== ILL5 (IAA-amino acid hydrolase ILR1-like 5), Oryza sativa ==

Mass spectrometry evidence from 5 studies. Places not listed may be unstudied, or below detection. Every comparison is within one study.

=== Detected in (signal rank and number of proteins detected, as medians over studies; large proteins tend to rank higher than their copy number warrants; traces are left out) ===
leaf (Oryza sativa with Magnaporthe oryzae) [no. 870 of 2300 (1 study)]
seed [no. 1500 of 6000 (1 study)]
leaf [no. 2500 of 6800 (4 studies, 910 to 3700)]
shoot (Oryza sativa with Rhizoctonia solani) [no. 3000 of 4300 (1 study)]